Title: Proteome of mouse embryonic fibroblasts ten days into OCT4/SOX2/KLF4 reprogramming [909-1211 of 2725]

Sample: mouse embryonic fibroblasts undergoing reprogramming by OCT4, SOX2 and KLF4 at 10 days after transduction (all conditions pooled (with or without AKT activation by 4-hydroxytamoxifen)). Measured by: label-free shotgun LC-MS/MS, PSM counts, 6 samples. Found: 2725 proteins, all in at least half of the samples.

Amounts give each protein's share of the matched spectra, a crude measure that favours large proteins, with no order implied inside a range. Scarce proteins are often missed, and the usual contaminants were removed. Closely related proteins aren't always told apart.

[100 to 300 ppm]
Symbol	Accession	Name
Abce1	P61222	ATP-binding cassette sub-family E member 1
Abcf2	Q99LE6	ATP-binding cassette sub-family F member 2
Acaca	Q5SWU9	Acetyl-CoA carboxylase 1
Acadsb	Q9DBL1	Short/branched chain specific acyl-CoA dehydrogenase, mitochondrial
Acat2	Q8CAY6	Acetyl-CoA acetyltransferase, cytosolic
Adprh	P54923	ADP-ribosylhydrolase ARH1
Adsl	P54822	Adenylosuccinate lyase
Agpat4	Q8K4X7	1-acyl-sn-glycerol-3-phosphate acyltransferase delta
Ahsa1	Q8BK64	Activator of 90 kDa heat shock protein ATPase homolog 1
Aimp1	P31230	Aminoacyl tRNA synthase complex-interacting multifunctional protein 1
Aimp2	Q8R010	Aminoacyl tRNA synthase complex-interacting multifunctional protein 2
Ak4	Q9WUR9	Adenylate kinase 4, mitochondrial
Akt2	Q60823	RAC-beta serine/threonine-protein kinase
Aldh6a1	Q9EQ20	Methylmalonate-semialdehyde/malonate-semialdehyde dehydrogenase [acylating], mitochondrial
Aldh7a1	Q9DBF1	Alpha-aminoadipic semialdehyde dehydrogenase
Ap1m1	P35585	AP-1 complex subunit mu-1
Ap3b1	Q9Z1T1	AP-3 complex subunit beta-1
Apeh	Q8R146	Acylamino-acid-releasing enzyme
Api5	O35841	Apoptosis inhibitor 5
Aprt	P08030	Adenine phosphoribosyltransferase
Arf6	P62331	ADP-ribosylation factor 6
Arhgef1	Q61210	Rho guanine nucleotide exchange factor 1
Arl1	P61211	ADP-ribosylation factor-like protein 1
Arl3	Q9WUL7	ADP-ribosylation factor-like protein 3
Arl8a	Q8VEH3	ADP-ribosylation factor-like protein 8A
Asns	Q61024	Asparagine synthetase [glutamine-hydrolyzing]
Ass1	P16460	Argininosuccinate synthase
Atox1	O08997	Copper transport protein ATOX1
Atp13a1	Q9EPE9	Endoplasmic reticulum transmembrane helix translocase
Atp5mg	Q9CPQ8	ATP synthase F(0) complex subunit g, mitochondrial
Atp6v0d1	P51863	V-type proton ATPase subunit d 1
Atp6v1c1	Q9Z1G3	V-type proton ATPase subunit C 1
Atp6v1e1	P50518	V-type proton ATPase subunit E 1
Atp6v1h	Q8BVE3	V-type proton ATPase subunit H
Atxn2l	Q7TQH0	Ataxin-2-like protein
Baiap2	Q8BKX1	BAR/IMD domain-containing adapter protein 2
Bax	Q07813	Apoptosis regulator BAX
Birc6	O88738	Dual E2 ubiquitin-conjugating enzyme/E3 ubiquitin-protein ligase BIRC6
Blvra	Q9CY64	Biliverdin reductase A
Blvrb	Q923D2	Flavin reductase (NADPH)
Bpnt1	Q9Z0S1	3'(2'),5'-bisphosphate nucleotidase 1
Btf3	Q64152	Transcription factor BTF3
C1qbp	O35658	Complement component 1 Q subcomponent-binding protein, mitochondrial
Cab39	Q06138	Calcium-binding protein 39
Caprin1	Q60865	Caprin-1
Cbr3	Q8K354	Carbonyl reductase [NADPH] 3
Cbx1	P83917	Chromobox protein homolog 1
Cbx3	P23198	Chromobox protein homolog 3
Cbx5	Q61686	Chromobox protein homolog 5
Ccdc47	Q9D024	PAT complex subunit CCDC47
Cd34	Q64314	Hematopoietic progenitor cell antigen CD34
Cd44	P15379	CD44 antigen
Cd9	P40240	CD9 antigen
Chd5	A2A8L1	Chromodomain-helicase-DNA-binding protein 5
Ckap5	A2AGT5	Cytoskeleton-associated protein 5
Clta	O08585	Clathrin light chain A
Cnpy2	Q9QXT0	Protein canopy homolog 2
Cnpy4	Q8BQ47	Protein canopy homolog 4
Col15a1	O35206	Collagen alpha-1(XV) chain
Col5a1	O88207	Collagen alpha-1(V) chain
Comt	O88587	Catechol O-methyltransferase
Cops3	O88543	COP9 signalosome complex subunit 3
Cox6b1	P56391	Cytochrome c oxidase subunit 6B1
Crabp2	P22935	Cellular retinoic acid-binding protein 2
Crip2	Q9DCT8	Cysteine-rich protein 2
Crk	Q64010	Adapter molecule crk
Ctbp1	O88712	C-terminal-binding protein 1
Ctbp2	P56546	C-terminal-binding protein 2
Ctsz	Q9WUU7	Cathepsin Z
Cul1	Q9WTX6	Cullin-1
Cul3	Q9JLV5	Cullin-3
Cul4b	A2A432	Cullin-4B
Cul5	Q9D5V5	Cullin-5
Dab2	P98078	Disabled homolog 2
Dock9	Q8BIK4	Dedicator of cytokinesis protein 9
Dst	Q91ZU6	Dystonin
Dync1li2	Q6PDL0	Cytoplasmic dynein 1 light intermediate chain 2
Dynlrb1	P62627	Dynein light chain roadblock-type 1
Eci1	P42125	Enoyl-CoA delta isomerase 1, mitochondrial
Efhd2	Q9D8Y0	EF-hand domain-containing protein D2
Ehd4	Q9EQP2	EH domain-containing protein 4
Eif3d	O70194	Eukaryotic translation initiation factor 3 subunit D
Eif3g	Q9Z1D1	Eukaryotic translation initiation factor 3 subunit G
Eif3h	Q91WK2	Eukaryotic translation initiation factor 3 subunit H
Eif3k	Q9DBZ5	Eukaryotic translation initiation factor 3 subunit K
Eif3m	Q99JX4	Eukaryotic translation initiation factor 3 subunit M
Eif4b	Q8BGD9	Eukaryotic translation initiation factor 4B
Eif4g3	Q80XI3	Eukaryotic translation initiation factor 4 gamma 3
Elavl1	P70372	ELAV-like protein 1
Elob	P62869	Elongin-B
Eloc	P83940	Elongin-C
Emd	O08579	Emerin
Epdr1	Q99M71	Mammalian ependymin-related protein 1
Erh	P84089	Enhancer of rudimentary homolog
Erp29	P57759	Endoplasmic reticulum resident protein 29
Esyt2	Q3TZZ7	Extended synaptotagmin-2
Etfdh	Q921G7	Electron transfer flavoprotein-ubiquinone oxidoreductase, mitochondrial
Fam162a	Q9D6U8	Protein FAM162A
Fkbp3	Q62446	Peptidyl-prolyl cis-trans isomerase FKBP3
Flot2	Q60634	Flotillin-2
Fubp1	Q91WJ8	Far upstream element-binding protein 1
Fxr1	Q61584	RNA-binding protein FXR1
G3bp2	P97379	Ras GTPase-activating protein-binding protein 2
Gatd3	Q9D172	Glutamine amidotransferase-like class 1 domain-containing protein 3, mitochondrial
Gfpt1	P47856	Glutamine--fructose-6-phosphate aminotransferase [isomerizing] 1
Glb1	P23780	Beta-galactosidase
Gmfb	Q9CQI3	Glia maturation factor beta
Gmps	Q3THK7	GMP synthase [glutamine-hydrolyzing]
Gna13	P27601	Guanine nucleotide-binding protein subunit alpha-13
Gns	Q8BFR4	N-acetylglucosamine-6-sulfatase
Gorasp2	Q99JX3	Golgi reassembly-stacking protein 2
Grb2	Q60631	Growth factor receptor-bound protein 2
Grn	P28798	Progranulin
Gss	P51855	Glutathione synthetase
Gstm5	P48774	Glutathione S-transferase Mu 5
Gtf2i	Q9ESZ8	General transcription factor II-I
H1-0	P10922	Histone H1.0
H2-D1	P01899	H-2 class I histocompatibility antigen, D-B alpha chain
H2ac21	Q64522	Histone H2A type 2-B
Hexa	P29416	Beta-hexosaminidase subunit alpha
Hibadh	Q99L13	3-hydroxyisobutyrate dehydrogenase, mitochondrial
Hm13	Q9D8V0	Signal peptide peptidase
Hmga1	P17095	High mobility group protein HMG-I/HMG-Y
Hnrnpll	Q921F4	Heterogeneous nuclear ribonucleoprotein L-like
Hnrnpul1	Q8VDM6	Heterogeneous nuclear ribonucleoprotein U-like protein 1
Hp1bp3	Q3TEA8	Heterochromatin protein 1-binding protein 3
Hprt1	P00493	Hypoxanthine-guanine phosphoribosyltransferase
Hsd17b11	Q9EQ06	Estradiol 17-beta-dehydrogenase 11
Iars2	Q8BIJ6	Isoleucine--tRNA ligase, mitochondrial
Idh3g	P70404	Isocitrate dehydrogenase [NAD] subunit gamma 1, mitochondrial
Idi1	P58044	Isopentenyl-diphosphate Delta-isomerase 1
Ifitm3	Q9CQW9	Interferon-induced transmembrane protein 3
Igf2bp3	Q9CPN8	Insulin-like growth factor 2 mRNA-binding protein 3
Il1rn	P25085	Interleukin-1 receptor antagonist protein
Ilf2	Q9CXY6	Interleukin enhancer-binding factor 2
Impa1	O55023	Inositol monophosphatase 1
Isg15	Q64339	Ubiquitin-like protein ISG15
Itga6	Q61739	Integrin alpha-6
Jup	Q02257	Junction plakoglobin
Kctd12	Q6WVG3	BTB/POZ domain-containing protein KCTD12
Khdrbs1	Q60749	KH domain-containing, RNA-binding, signal transduction-associated protein 1
Kpna2	P52293	Importin subunit alpha-1
Krt19	P19001	Keratin, type I cytoskeletal 19
L1td1	Q587J6	LINE-1 type transposase domain-containing protein 1
Lamp1	P11438	Lysosome-associated membrane glycoprotein 1
Lamp2	P17047	Lysosome-associated membrane glycoprotein 2
Lbr	Q3U9G9	Delta(14)-sterol reductase LBR
Lgals3bp	Q07797	Galectin-3-binding protein
Lgals7	O54974	Galectin-7
Lgals9	O08573	Galectin-9
Lnpep	Q8C129	Leucyl-cystinyl aminopeptidase
Lonp1	Q8CGK3	Lon protease homolog, mitochondrial
Lrrfip1	Q3UZ39	Leucine-rich repeat flightless-interacting protein 1
Lypla1	P97823	Acyl-protein thioesterase 1
Macroh2a2	Q8CCK0	Core histone macro-H2A.2
Map2k1	P31938	Dual specificity mitogen-activated protein kinase kinase 1
Mapre1	Q61166	Microtubule-associated protein RP/EB family member 1
Mat2a	Q3THS6	S-adenosylmethionine synthase isoform type-2
Mcm3	P25206	DNA replication licensing factor MCM3
Mcm5	P49718	DNA replication licensing factor MCM5
Mcm6	P97311	DNA replication licensing factor MCM6
Mesd	Q9ERE7	LRP chaperone MESD
Mgst1	Q91VS7	Microsomal glutathione S-transferase 1
Mpi	Q924M7	Mannose-6-phosphate isomerase
Mpp1	P70290	55 kDa erythrocyte membrane protein
Mtap	Q9CQ65	S-methyl-5'-thioadenosine phosphorylase
Mtatp8	P03930	ATP synthase F(0) complex subunit 8
Mtpn	P62774	Myotrophin
Myef2	Q8C854	Myelin expression factor 2
Naga	Q9QWR8	Alpha-N-acetylgalactosaminidase
Nampt	Q99KQ4	Nicotinamide phosphoribosyltransferase
Nap1l4	Q78ZA7	Nucleosome assembly protein 1-like 4
Naxd	Q9CZ42	ATP-dependent (S)-NAD(P)H-hydrate dehydratase
Ndufa4	Q62425	Cytochrome c oxidase subunit NDUFA4
Ndufab1	Q9CR21	Acyl carrier protein, mitochondrial
Ndufs3	Q9DCT2	NADH dehydrogenase [ubiquinone] iron-sulfur protein 3, mitochondrial
Nherf1	P70441	Na(+)/H(+) exchange regulatory cofactor NHE-RF1
Nln	Q91YP2	Neurolysin, mitochondrial
Nudt21	Q9CQF3	Cleavage and polyadenylation specificity factor subunit 5
Nup155	Q99P88	Nuclear pore complex protein Nup155
Nutf2	P61971	Nuclear transport factor 2
Ostf1	Q62422	Osteoclast-stimulating factor 1
Oxct1	Q9D0K2	Succinyl-CoA:3-ketoacid coenzyme A transferase 1, mitochondrial
Pafah1b2	Q61206	Platelet-activating factor acetylhydrolase IB subunit alpha2
Palld	Q9ET54	Palladin
Palm	Q9Z0P4	Paralemmin-1
Parva	Q9EPC1	Alpha-parvin
Pdap1	Q3UHX2	28 kDa heat- and acid-stable phosphoprotein
Pdcd10	Q8VE70	Programmed cell death protein 10
Pdlim1	O70400	PDZ and LIM domain protein 1
Pdxdc1	Q99K01	Pyridoxal-dependent decarboxylase domain-containing protein 1
Pfkm	P47857	ATP-dependent 6-phosphofructokinase, muscle type
Pgm2	Q7TSV4	Phosphopentomutase
Pgrmc1	O55022	Membrane-associated progesterone receptor component 1
Pgrmc2	Q80UU9	Membrane-associated progesterone receptor component 2
Plbd2	Q3TCN2	Putative phospholipase B-like 2
Plxnb2	B2RXS4	Plexin-B2
Ppp3ca	P63328	Protein phosphatase 3 catalytic subunit alpha
Ppt1	O88531	Palmitoyl-protein thioesterase 1
Prkaca	P05132	cAMP-dependent protein kinase catalytic subunit alpha
Prps1	Q9D7G0	Ribose-phosphate pyrophosphokinase 1
Prps2	Q9CS42	Ribose-phosphate pyrophosphokinase 2
Psma2	P49722	Proteasome subunit alpha type-2
Psma3	O70435	Proteasome subunit alpha type-3
Psma4	Q9R1P0	Proteasome subunit alpha type-4
Psma5	Q9Z2U1	Proteasome subunit alpha type-5
Psmb1	O09061	Proteasome subunit beta type-1
Psmd4	O35226	26S proteasome non-ATPase regulatory subunit 4
Psmd5	Q8BJY1	26S proteasome non-ATPase regulatory subunit 5
Psme3	P61290	Proteasome activator complex subunit 3
Pspc1	Q8R326	Paraspeckle component 1
Ptbp3	Q8BHD7	Polypyrimidine tract-binding protein 3
Ptgfrn	Q9WV91	Prostaglandin F2 receptor negative regulator
Ptgr1	Q91YR9	Prostaglandin reductase 1
Ptpa	P58389	Serine/threonine-protein phosphatase 2A activator
Puf60	Q3UEB3	Poly(U)-binding-splicing factor PUF60
Pura	P42669	Transcriptional activator protein Pur-alpha
Purb	O35295	Transcriptional regulator protein Pur-beta
Qdpr	Q8BVI4	Dihydropteridine reductase
Rab18	P35293	Ras-related protein Rab-18
Rab2b	P59279	Ras-related protein Rab-2B
Rab35	Q6PHN9	Ras-related protein Rab-35
Rab3d	P35276	Ras-related protein Rab-3D
Rab5a	Q9CQD1	Ras-related protein Rab-5A
Raly	Q64012	RNA-binding protein Raly
Ranbp1	P34022	Ran-specific GTPase-activating protein
Rbm3	O89086	RNA-binding protein 3
Rbmx	Q9WV02	RNA-binding motif protein, X chromosome
Ripk3	Q9QZL0	Receptor-interacting serine/threonine-protein kinase 3
Rnpep	Q8VCT3	Aminopeptidase B
Rpl19	P84099	Large ribosomal subunit protein eL19
Rpl22	P67984	Large ribosomal subunit protein eL22
Rpl26	P61255	Large ribosomal subunit protein uL24
Rpl35	Q6ZWV7	Large ribosomal subunit protein uL29
Rpl35a	O55142	Large ribosomal subunit protein eL33
Rpl36	P47964	Large ribosomal subunit protein eL36
Rpl36a	P83882	Large ribosomal subunit protein eL42
Rpl37a	P61514	Large ribosomal subunit protein eL43
Rpl38	Q9JJI8	Large ribosomal subunit protein eL38
Rps23	P62267	Small ribosomal subunit protein uS12
Rps25	P62852	Small ribosomal subunit protein eS25
Rps27	Q6ZWU9	Small ribosomal subunit protein eS27
Rps27l	Q6ZWY3	Small ribosomal subunit protein eS27-like
Rps6ka3	P18654	Ribosomal protein S6 kinase alpha-3
Sar1b	Q9CQC9	Small COPII coat GTPase SAR1B
Scarb2	O35114	Lysosome membrane protein 2
Scp2	P32020	Sterol carrier protein 2
Sec13	Q9D1M0	Protein SEC13 homolog
Septin10	Q8C650	Septin-10
Sf1	Q64213	Splicing factor 1
Sfxn1	Q99JR1	Sideroflexin-1
Sgpl1	Q8R0X7	Sphingosine-1-phosphate lyase 1
Sgta	Q8BJU0	Small glutamine-rich tetratricopeptide repeat-containing protein alpha
Sh3kbp1	Q8R550	SH3 domain-containing kinase-binding protein 1
Slc25a13	Q9QXX4	Electrogenic aspartate/glutamate antiporter SLC25A13, mitochondrial
Slc25a20	Q9Z2Z6	Mitochondrial carnitine/acylcarnitine carrier protein
Slc3a2	P10852	Amino acid transporter heavy chain SLC3A2
Smc1a	Q9CU62	Structural maintenance of chromosomes protein 1A
Snrnp70	Q62376	U1 small nuclear ribonucleoprotein 70 kDa
Snrpd3	P62320	Small nuclear ribonucleoprotein Sm D3
Snx12	O70493	Sorting nexin-12
Snx3	O70492	Sorting nexin-3
Snx4	Q91YJ2	Sorting nexin-4
Snx5	Q9D8U8	Sorting nexin-5
Snx6	Q6P8X1	Sorting nexin-6
Sod2	P09671	Superoxide dismutase [Mn], mitochondrial
Sri	Q6P069	Sorcin
Srm	Q64674	Spermidine synthase
Srp54	P14576	Signal recognition particle subunit SRP54
Srrm2	Q8BTI8	Serine/arginine repetitive matrix protein 2
Srsf6	Q3TWW8	Serine/arginine-rich splicing factor 6
Ssr1	Q9CY50	Translocon-associated protein subunit alpha
Ssr4	Q62186	Translocon-associated protein subunit delta
Stk3	Q9JI10	Serine/threonine-protein kinase 3
Stoml2	Q99JB2	Stomatin-like protein 2, mitochondrial
Sugt1	Q9CX34	Protein SGT1 homolog
Tbca	P48428	Tubulin-specific chaperone A
Tbcb	Q9D1E6	Tubulin-folding cofactor B
Tcea1	P10711	Transcription elongation factor A protein 1
Tecr	Q9CY27	Very-long-chain enoyl-CoA reductase
Thrap3	Q569Z6	Thyroid hormone receptor-associated protein 3
Tjp2	Q9Z0U1	Tight junction protein 2
Tm9sf3	Q9ET30	Transmembrane 9 superfamily member 3
Tmed10	Q9D1D4	Transmembrane emp24 domain-containing protein 10
Tmed9	Q99KF1	Transmembrane emp24 domain-containing protein 9
Tmpo	Q61033	Lamina-associated polypeptide 2, isoforms alpha/zeta
Tmx3	Q8BXZ1	Protein disulfide-isomerase TMX3
Tnpo2	Q99LG2	Transportin-2
Tomm70	Q9CZW5	Mitochondrial import receptor subunit TOM70
Top2a	Q01320	DNA topoisomerase 2-alpha
Tpp1	O89023	Tripeptidyl-peptidase 1
Trim25	Q61510	E3 ubiquitin/ISG15 ligase TRIM25
Ttll12	Q3UDE2	Tubulin--tyrosine ligase-like protein 12
U2af2	P26369	Splicing factor U2AF 65 kDa subunit
Ubap2l	Q80X50	Ubiquitin-associated protein 2-like
Ube2i	P63280	SUMO-conjugating enzyme UBC9
Ube2m	P61082	NEDD8-conjugating enzyme Ubc12
Ugt1a7	Q6ZQM8	UDP-glucuronosyltransferase 1A7
Umps	P13439	Uridine 5'-monophosphate synthase
Uqcrc1	Q9CZ13	Cytochrome b-c1 complex subunit 1, mitochondrial
Usp14	Q9JMA1	Ubiquitin carboxyl-terminal hydrolase 14
Vps29	Q9QZ88	Vacuolar protein sorting-associated protein 29
Ykt6	Q9CQW1	Synaptobrevin homolog YKT6